# Tgfbr2 TGF-beta receptor type-2, Rattus norvegicus [P38438]

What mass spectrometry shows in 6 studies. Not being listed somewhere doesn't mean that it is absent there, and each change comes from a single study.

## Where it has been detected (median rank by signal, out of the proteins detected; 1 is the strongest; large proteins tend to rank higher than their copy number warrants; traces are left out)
• glomerulus	rank 1900 of 6200 (1 study)
• bone marrow mesenchymal stromal cells	rank 4200 of 7300 (1 study)
• NR8383 cells	rank 3900 of 6000 (1 study)
• kidney tubules	rank 4000 of 5900 (1 study)
• left atrium	rank 3900 of 5600 (1 study)

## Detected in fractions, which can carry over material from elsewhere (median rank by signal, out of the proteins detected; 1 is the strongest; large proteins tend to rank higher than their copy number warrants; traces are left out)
• L6 myoblasts, membranes	rank 670 of 6200 (1 study)

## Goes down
• 3 days of differentiation vs undifferentiated myoblasts, in membrane-enriched fraction of rat L6 myoblast cell line differentiated into myotubes: 1.6× (n=3)
• 7-day myotubes vs undifferentiated myoblasts, in membrane-enriched fraction of rat L6 myoblast cell line differentiated into myotubes: 1.6× (n=3)

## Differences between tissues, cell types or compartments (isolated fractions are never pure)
• tubules vs glomeruli, after ex vivo perifusion, in Rattus norvegicus: 12× lower (n=3)

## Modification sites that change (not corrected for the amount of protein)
• S553 phosphorylation (P38438): hyperosmotic stress vs untreated, in differentiated rat L6 myotubes: 4.4× lower (n=3)